**Escherichia coli HTH-type transcriptional regulator DctR (dctR) [P37195]**

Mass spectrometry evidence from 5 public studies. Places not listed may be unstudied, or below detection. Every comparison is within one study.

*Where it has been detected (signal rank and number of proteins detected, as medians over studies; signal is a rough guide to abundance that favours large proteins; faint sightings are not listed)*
cultured cells | #1400 of 2700 (2 studies, 1200 to 1700)
biofilm | #1600 of 2400 (1 study)

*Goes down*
aerobic vs anaerobic growth, wild type — Escherichia coli K-12 MG1655 cells grown in MOPS glucose minimal medium — 2.8x (n=3)
tolC ybjP double deletion vs wild type, stationary phase — Escherichia coli BW25113 cells grown in Mueller Hinton broth, stationary phase — 2.3x (n=3)
tsp deletion vs wild type — Escherichia coli K-12 MG1655 cells in late stationary phase LB culture — 1.7x (n=3)